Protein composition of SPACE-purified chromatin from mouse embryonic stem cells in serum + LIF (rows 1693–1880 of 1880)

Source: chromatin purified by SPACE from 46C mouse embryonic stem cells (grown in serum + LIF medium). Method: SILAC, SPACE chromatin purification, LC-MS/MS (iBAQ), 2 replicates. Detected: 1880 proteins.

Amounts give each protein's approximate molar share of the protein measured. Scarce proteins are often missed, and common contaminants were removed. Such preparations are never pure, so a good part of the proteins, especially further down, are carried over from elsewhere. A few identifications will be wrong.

Esd (S-formylglutathione hydrolase): 1.1 ppm, known location: cytoplasm and cytoplasmic vesicle; Fto (Alpha-ketoglutarate-dependent dioxygenase FTO): 1.1 ppm, seen in 1 of 2, known location: nucleus and cytoplasm; Znf800 (Zinc finger protein 800): 1 ppm, seen in 1 of 2, known location: nucleus; Dync1h1 (Cytoplasmic dynein 1 heavy chain 1): 1 ppm, known location: cytoplasm and cytoskeleton; Kansl2 (KAT8 regulatory NSL complex subunit 2): 1 ppm, known location: nucleus and mitochondrion; Arhgap11a (Rho GTPase-activating protein 11A): 1 ppm, seen in 1 of 2, known location: nucleus; Foxo3 (Forkhead box protein O3): 1 ppm, seen in 1 of 2, known location: cytoplasm and cytosol; Cul5 (Cullin-5): 1 ppm, known location: nucleus; Atm (Serine-protein kinase ATM): 1 ppm, known location: nucleus and cytoplasmic vesicle.
Herc4 (Probable E3 ubiquitin-protein ligase HERC4): 1 ppm, known location: cytoplasm and cytosol; Tgif2 (Homeobox protein TGIF2): 1 ppm, known location: nucleus; Cbr1 (Carbonyl reductase [NADPH] 1): 1 ppm, known location: cytoplasm; Pwwp2a (PWWP domain-containing protein 2A): 1 ppm, known location: nucleus; Nup155 (Nuclear pore complex protein Nup155): 1 ppm, known location: nucleus and nuclear pore complex; Atxn2l (Ataxin-2-like protein): 0.99 ppm, known location: membrane and cytoplasm; Otub1 (Ubiquitin thioesterase OTUB1): 0.99 ppm, seen in 1 of 2, known location: cytoplasm; Larp1 (La-related protein 1): 0.99 ppm, known location: cytoplasm and cytoplasmic granule; Vdac1 (Non-selective voltage-gated ion channel VDAC1): 0.99 ppm, known location: mitochondrion and cell membrane.
Gas2l3 (GAS2-like protein 3): 0.99 ppm, known location: cytoplasm and cytoskeleton; Lin54 (Protein lin-54 homolog): 0.99 ppm, known location: nucleus; Rnf169 (E3 ubiquitin-protein ligase RNF169): 0.98 ppm, seen in 1 of 2, known location: chromosome and nucleus; Hdlbp (Vigilin): 0.98 ppm, known location: cytoplasm and nucleus; Rbm12b1 (RNA-binding protein 12B-A): 0.98 ppm; Dna2 (DNA replication ATP-dependent helicase/nuclease DNA2): 0.95 ppm, known location: nucleus and mitochondrion; Fancm (Fanconi anemia group M protein homolog): 0.95 ppm, known location: nucleus; Gnl1 (Guanine nucleotide-binding protein-like 1): 0.95 ppm, seen in 1 of 2; Cdc27 (Cell division cycle protein 27 homolog): 0.94 ppm, known location: nucleus and cytoplasm.
Actn4 (Alpha-actinin-4): 0.94 ppm, known location: nucleus and cytoplasm; Plin3 (Perilipin-3): 0.94 ppm, known location: lipid droplet and endosome membrane; Pprc1 (Peroxisome proliferator-activated receptor gamma coactivator-related protein 1): 0.94 ppm, known location: nucleus; Dst (Dystonin): 0.93 ppm, known location: cytoplasm and cytoskeleton; Txnrd1 (Thioredoxin reductase 1, cytoplasmic): 0.91 ppm, known location: cytoplasm; Kansl3 (KAT8 regulatory NSL complex subunit 3): 0.89 ppm, known location: nucleus and mitochondrion; Nampt (Nicotinamide phosphoribosyltransferase): 0.89 ppm, seen in 1 of 2, known location: nucleus and cytoplasm; Wdr55 (WD repeat-containing protein 55): 0.88 ppm, known location: nucleus and nucleolus; Npat (Protein NPAT): 0.86 ppm, known location: nucleus.
Exo1 (Exonuclease 1): 0.86 ppm, known location: nucleus; Msl1 (Male-specific lethal 1 homolog): 0.85 ppm, known location: nucleus and nucleoplasm; Znf574 (Zinc finger protein 574): 0.85 ppm, seen in 1 of 2, known location: nucleus; Senp6 (Sentrin-specific protease 6): 0.84 ppm, seen in 1 of 2, known location: nucleus; Brca2 (Breast cancer type 2 susceptibility protein homolog): 0.83 ppm, known location: nucleus and cytoplasm; Ttk (Dual specificity protein kinase TTK): 0.83 ppm; Tnpo2 (Transportin-2): 0.83 ppm, known location: cytoplasm and nucleus; Cltc (Clathrin heavy chain 1): 0.83 ppm, known location: cytoplasmic vesicle membrane and membrane; Rfx2 (DNA-binding protein RFX2): 0.82 ppm, known location: nucleus and cytoplasm.
Gars1 (Glycine--tRNA ligase): 0.8 ppm, known location: cytoplasm and mitochondrion; Etv5 (ETS translocation variant 5): 0.8 ppm, seen in 1 of 2, known location: nucleus; Tdp1 (Tyrosyl-DNA phosphodiesterase 1): 0.78 ppm, known location: nucleus and cytoplasm; Cul3 (Cullin-3): 0.77 ppm, known location: nucleus and Golgi; Pdia6 (Protein disulfide-isomerase A6): 0.77 ppm, seen in 1 of 2, known location: endoplasmic reticulum and cell membrane; Zfp91/Znf692 (E3 ubiquitin-protein ligase ZFP91): 0.76 ppm, known location: nucleus; Zfp64 (Zinc finger protein 64): 0.75 ppm, seen in 1 of 2, known location: nucleus; Hk2/Hk1 (Hexokinase-2): 0.74 ppm, seen in 1 of 2, known location: mitochondrion and cytoplasm; Lamc1 (Laminin subunit gamma-1): 0.74 ppm, known location: secreted and extracellular space.
Znf280d (Zinc finger protein 280D): 0.74 ppm, known location: nucleus; Thoc6 (THO complex subunit 6 homolog): 0.74 ppm, known location: nucleus; Tfap2c/Tfap2e/Tfap2b (Transcription factor AP-2 gamma): 0.74 ppm, known location: nucleus; Cyrib (CYFIP-related Rac1 interactor B): 0.74 ppm, known location: membrane and mitochondrion; Dnmt3a (DNA (cytosine-5)-methyltransferase 3A): 0.73 ppm, seen in 1 of 2, known location: nucleus and chromosome; Parg (Poly(ADP-ribose) glycohydrolase): 0.72 ppm, known location: nucleus; Npepps (Puromycin-sensitive aminopeptidase): 0.72 ppm, seen in 1 of 2, known location: cytoplasm and cytosol; Nelfb (Negative elongation factor B): 0.71 ppm, seen in 1 of 2, known location: nucleus; Tasor2 (Protein TASOR 2): 0.71 ppm.
Clip1 (CAP-Gly domain-containing linker protein 1): 0.71 ppm, known location: cytoplasm and cytoskeleton; Prdm15 (PR domain zinc finger protein 15): 0.7 ppm, known location: nucleus; Casz1 (Zinc finger protein castor homolog 1): 0.69 ppm, known location: nucleus; Sars1 (Serine--tRNA ligase, cytoplasmic): 0.69 ppm, seen in 1 of 2, known location: cytoplasm and nucleus; Med12/Med12l (Mediator of RNA polymerase II transcription subunit 12): 0.68 ppm, known location: nucleus; Ipo9 (Importin-9): 0.68 ppm, known location: cytoplasm and nucleus; Engase (Cytosolic endo-beta-N-acetylglucosaminidase): 0.67 ppm, known location: cytoplasm and cytosol; Kif18a (Kinesin-like protein KIF18A): 0.66 ppm, seen in 1 of 2, known location: cell projection and ruffle; Nudcd1 (NudC domain-containing protein 1): 0.66 ppm, seen in 1 of 2, known location: cytoplasm and nucleus.
Atp5f1a (ATP synthase F(1) complex subunit alpha, mitochondrial): 0.66 ppm, seen in 1 of 2, known location: mitochondrion and cell membrane; Ammecr1l (AMMECR1-like protein): 0.66 ppm; Acat2 (Acetyl-CoA acetyltransferase, cytosolic): 0.66 ppm, known location: cytoplasm and cytosol; Fkbp5 (Peptidyl-prolyl cis-trans isomerase FKBP5): 0.65 ppm, seen in 1 of 2, known location: cytoplasm and nucleus; Nufip2 (FMR1-interacting protein NUFIP2): 0.63 ppm, known location: nucleus and cytoplasm; Aars1 (Alanine--tRNA ligase, cytoplasmic): 0.63 ppm, seen in 1 of 2, known location: cytoplasm and nucleus; Atic (Bifunctional purine biosynthesis protein ATIC): 0.63 ppm, known location: cytoplasm and cytosol; Cit (Citron Rho-interacting kinase): 0.63 ppm, known location: cytoplasm; Trim35 (E3 ubiquitin-protein ligase TRIM35): 0.63 ppm, seen in 1 of 2, known location: cytoplasm and nucleus.
Mynn (Myoneurin): 0.63 ppm, known location: nucleus; Ldhb (L-lactate dehydrogenase B chain): 0.61 ppm, seen in 1 of 2, known location: cytoplasm and mitochondrion; Med16 (Mediator of RNA polymerase II transcription subunit 16): 0.6 ppm, seen in 1 of 2, known location: nucleus; Kif2a (Kinesin-like protein KIF2A): 0.6 ppm, seen in 1 of 2, known location: cytoplasm and cytoskeleton; Gtf2ird1 (General transcription factor II-I repeat domain-containing protein 1): 0.59 ppm, seen in 1 of 2, known location: nucleus; Tlk2 (Serine/threonine-protein kinase tousled-like 2): 0.59 ppm, known location: nucleus and nucleoplasm; Mlh1 (DNA mismatch repair protein Mlh1): 0.58 ppm, known location: nucleus and chromosome; Brms1 (Breast cancer metastasis-suppressor 1 homolog): 0.57 ppm, seen in 1 of 2, known location: nucleus and cytoplasm; Wdtc1 (WD and tetratricopeptide repeats protein 1): 0.57 ppm.
Sms (Spermine synthase): 0.57 ppm; Dtl (Denticleless protein homolog): 0.57 ppm, known location: nucleus and cytoplasm; Casp8ap2 (CASP8-associated protein 2): 0.57 ppm, seen in 1 of 2, known location: cytoplasm and nucleus; Upf1 (Regulator of nonsense transcripts 1): 0.56 ppm, known location: cytoplasm and p-body; Tuba3a/Tuba8 (Tubulin alpha-3 chain): 0.55 ppm, known location: cytoplasm and cytoskeleton; Ctc1 (CST complex subunit CTC1): 0.55 ppm, known location: nucleus and chromosome; Med23 (Mediator of RNA polymerase II transcription subunit 23): 0.54 ppm, known location: nucleus; Rad54l2 (Helicase ARIP4): 0.54 ppm, known location: nucleus; Ubr5 (E3 ubiquitin-protein ligase UBR5): 0.53 ppm, known location: nucleus and cytoplasm.
Ankrd11 (Ankyrin repeat domain-containing protein 11): 0.52 ppm, known location: nucleus; Ino80 (Chromatin-remodeling ATPase INO80): 0.51 ppm, known location: cytoplasm and nucleus; Ccdc6 (Coiled-coil domain-containing protein 6): 0.5 ppm, seen in 1 of 2, known location: cytoplasm and cytoskeleton; Pnkp (Bifunctional polynucleotide phosphatase/kinase): 0.5 ppm, seen in 1 of 2, known location: nucleus; Atr (Serine/threonine-protein kinase ATR): 0.49 ppm, known location: nucleus and chromosome; Zswim3 (Zinc finger SWIM domain-containing protein 3): 0.49 ppm; Chtf18 (Chromosome transmission fidelity protein 18 homolog): 0.49 ppm, known location: nucleus; Msl2 (E3 ubiquitin-protein ligase MSL2): 0.49 ppm, known location: nucleus and chromosome; Prep (Prolyl endopeptidase): 0.48 ppm, known location: cytoplasm.
Nob1 (RNA-binding protein NOB1): 0.47 ppm, seen in 1 of 2, known location: nucleus; Xpnpep1 (Xaa-Pro aminopeptidase 1): 0.45 ppm, seen in 1 of 2, known location: cytoplasm and cytosol; Ppp1r12a (Protein phosphatase 1 regulatory subunit 12A): 0.44 ppm, known location: cytoplasm and cytoskeleton; Zxdc (Zinc finger protein ZXDC): 0.44 ppm, seen in 1 of 2, known location: nucleus; Zbed6 (Zinc finger BED domain-containing protein 6): 0.43 ppm, seen in 1 of 2, known location: nucleus and nucleolus; Kdm6b (Lysine-specific demethylase 6B): 0.42 ppm, known location: nucleus; L3mbtl3 (Lethal(3)malignant brain tumor-like protein 3): 0.42 ppm, seen in 1 of 2, known location: nucleus; Lsm14a (Protein LSM14 homolog A): 0.41 ppm, seen in 1 of 2, known location: cytoplasm and p-body; Gtf2h2 (General transcription factor IIH subunit 2): 0.41 ppm, known location: nucleus.
Ipo11 (Importin-11): 0.41 ppm, known location: cytoplasm and nucleus; Kmt5b (Histone-lysine N-methyltransferase KMT5B): 0.41 ppm, seen in 1 of 2, known location: nucleus and chromosome; Ctnnb1 (Catenin beta-1): 0.41 ppm, known location: cytoplasm and nucleus; Usp1 (Ubiquitin carboxyl-terminal hydrolase 1): 0.4 ppm, known location: nucleus; Ranbp2 (E3 SUMO-protein ligase RanBP2): 0.4 ppm, known location: nucleus and nuclear pore complex; Nexmif (Neurite extension and migration factor): 0.39 ppm, seen in 1 of 2, known location: nucleus and cytoplasm; Slc2a3 (Solute carrier family 2, facilitated glucose transporter member 3): 0.37 ppm, seen in 1 of 2, known location: cell membrane and perikaryon; Thoc5 (THO complex subunit 5 homolog): 0.37 ppm, known location: nucleus and cytoplasm; Eme1 (Structure-specific endonuclease subunit EME1): 0.36 ppm, seen in 1 of 2, known location: nucleus and nucleolus.
Ino80d (INO80 complex subunit D): 0.36 ppm, seen in 1 of 2, known location: nucleus; Ddx59 (Probable ATP-dependent RNA helicase DDX59): 0.36 ppm, known location: cytoplasm and nucleus; Usp24 (Ubiquitin carboxyl-terminal hydrolase 24): 0.36 ppm; Huwe1 (E3 ubiquitin-protein ligase HUWE1): 0.35 ppm, known location: cytoplasm and nucleus; Peg3 (Paternally-expressed gene 3 protein): 0.34 ppm, known location: nucleus and cytoplasm; Ncor2 (Nuclear receptor corepressor 2): 0.33 ppm, known location: nucleus; Flnb (Filamin-B): 0.33 ppm, known location: cytoplasm and cell cortex; Slx4 (Structure-specific endonuclease subunit SLX4): 0.32 ppm, seen in 1 of 2, known location: nucleus; Znf654 (Zinc finger protein 654): 0.31 ppm, seen in 1 of 2, known location: nucleus.
Zcchc4 (rRNA N(6)-adenosine-methyltransferase ZCCHC4): 0.31 ppm, known location: cytoplasm and nucleus; Emsy (BRCA2-interacting transcriptional repressor EMSY): 0.3 ppm, known location: nucleus; Mcph1 (Microcephalin): 0.29 ppm, seen in 1 of 2, known location: cytoplasm and cytoskeleton; Zzz3 (ZZ-type zinc finger-containing protein 3): 0.29 ppm, known location: nucleus; Rpp25 (Ribonuclease P protein subunit p25): 0.28 ppm, known location: nucleus and nucleolus; Gcfc2 (Intron Large complex component GCFC2): 0.28 ppm, seen in 1 of 2, known location: nucleus and nucleoplasm; Bcorl1 (BCL-6 corepressor-like protein 1): 0.28 ppm, known location: nucleus; Akr1a1 (Aldo-keto reductase family 1 member A1): 0.28 ppm, seen in 1 of 2, known location: cytoplasm and cytosol; Lsg1 (Large subunit GTPase 1 homolog): 0.27 ppm, seen in 1 of 2, known location: cytoplasm and endoplasmic reticulum.
Kat6a (Histone acetyltransferase KAT6A): 0.27 ppm, seen in 1 of 2, known location: nucleus and nucleolus; Gmeb2 (Glucocorticoid modulatory element-binding protein 2): 0.24 ppm, seen in 1 of 2, known location: nucleus and cytoplasm; Nbn (Nibrin): 0.24 ppm, seen in 1 of 2, known location: nucleus and chromosome; Zmynd11 (Zinc finger MYND domain-containing protein 11): 0.23 ppm, seen in 1 of 2, known location: nucleus and chromosome; Chd9 (Chromodomain-helicase-DNA-binding protein 9): 0.22 ppm, seen in 1 of 2, known location: cytoplasm and nucleus; Rnf8 (E3 ubiquitin-protein ligase RNF8): 0.22 ppm, seen in 1 of 2, known location: nucleus and cytoplasm; Myadm (Myeloid-associated differentiation marker): 0.21 ppm, seen in 1 of 2, known location: membrane; Ehmt2 (Histone-lysine N-methyltransferase EHMT2): 0.2 ppm, known location: nucleus and chromosome; Ckap4 (Cytoskeleton-associated protein 4): 0.2 ppm, seen in 1 of 2, known location: endoplasmic reticulum and cell membrane.
Ftl1 (Ferritin light chain 1): 0.2 ppm, known location: cytoplasm and cytoplasmic vesicle; Prkdc (DNA-dependent protein kinase catalytic subunit): 0.19 ppm, known location: nucleus and nucleolus; Pcm1 (Pericentriolar material 1 protein): 0.19 ppm, seen in 1 of 2, known location: cytoplasm and cytoskeleton; Arid1b (AT-rich interactive domain-containing protein 1B): 0.19 ppm, seen in 1 of 2, known location: nucleus; Bnc2 (Zinc finger protein basonuclin-2): 0.17 ppm, seen in 1 of 2, known location: nucleus; Ddah1 (N(G),N(G)-dimethylarginine dimethylaminohydrolase 1): 0.16 ppm, seen in 1 of 2; Usp34 (Ubiquitin carboxyl-terminal hydrolase 34): 0.16 ppm; Prrc2a (Protein PRRC2A): 0.14 ppm, seen in 1 of 2, known location: cytoplasm and nucleus; Flna (Filamin-A): 0.14 ppm, known location: cytoplasm and cell cortex.
Zmiz1 (Zinc finger MIZ domain-containing protein 1): 0.14 ppm, seen in 1 of 2, known location: nucleus and nucleoplasm; Atp6v1a (V-type proton ATPase catalytic subunit A): 0.14 ppm, seen in 1 of 2, known location: cytoplasm and cytosol; Senp7 (Sentrin-specific protease 7): 0.12 ppm, seen in 1 of 2, known location: cytoplasm; Ckap5 (Cytoskeleton-associated protein 5): 0.12 ppm, seen in 1 of 2, known location: cytoplasm and cytoskeleton; Nlrp4f/Nlrp4e/Nlrp4c (NACHT, LRR and PYD domains-containing protein 4F): 0.12 ppm, seen in 1 of 2, known location: cytoplasm; Ino80c (INO80 complex subunit C): 0.11 ppm, seen in 1 of 2, known location: nucleus; Pafah1b1 (Platelet-activating factor acetylhydrolase IB subunit beta): 0.1 ppm, seen in 1 of 2, known location: cytoplasm and cytoskeleton; Smtn (Smoothelin): 0.098 ppm, seen in 1 of 2, known location: cytoplasm and cytoskeleton; Ice2 (Little elongation complex subunit 2): 0.092 ppm, seen in 1 of 2, known location: nucleus.
Rnf213 (E3 ubiquitin-protein ligase RNF213): 0.091 ppm, known location: cytoplasm and cytosol; Prdm14 (PR domain zinc finger protein 14): 0.089 ppm, seen in 1 of 2, known location: nucleus; Cbx8 (Chromobox protein homolog 8): 0.082 ppm, seen in 1 of 2, known location: nucleus and chromosome; Mettl1 (tRNA (guanine-N(7)-)-methyltransferase): 0.078 ppm, seen in 1 of 2, known location: nucleus; Asxl2 (Putative Polycomb group protein ASXL2): 0.076 ppm, known location: nucleus; Gli2 (Zinc finger protein GLI2): 0.072 ppm, seen in 1 of 2, known location: nucleus and cytoplasm; Palb2 (Partner and localizer of BRCA2): 0.068 ppm, seen in 1 of 2, known location: nucleus; Fn1 (Fibronectin): 0.066 ppm, known location: secreted and extracellular space; Tigd2 (Tigger transposable element-derived protein 2): 0.06 ppm, seen in 1 of 2, known location: nucleus.
Odf2 (Outer dense fiber protein 2): 0.049 ppm, seen in 1 of 2, known location: cytoplasm and cytoskeleton; Cand2 (Cullin-associated NEDD8-dissociated protein 2): 0.046 ppm, seen in 1 of 2, known location: nucleus; Pdlim5 (PDZ and LIM domain protein 5): 0.04 ppm, seen in 1 of 2, known location: postsynaptic density and presynapse; Rtel1 (Regulator of telomere elongation helicase 1): 0.039 ppm, seen in 1 of 2, known location: nucleus; Ugdh (UDP-glucose 6-dehydrogenase): 0.038 ppm; Aspscr1 (Tether containing UBX domain for GLUT4): 0.025 ppm, seen in 1 of 2, known location: endomembrane system and endoplasmic reticulum; Psmd2 (26S proteasome non-ATPase regulatory subunit 2): 0.021 ppm, seen in 1 of 2; Aff1 (AF4/FMR2 family member 1): 0.008 ppm, seen in 1 of 2, known location: nucleus.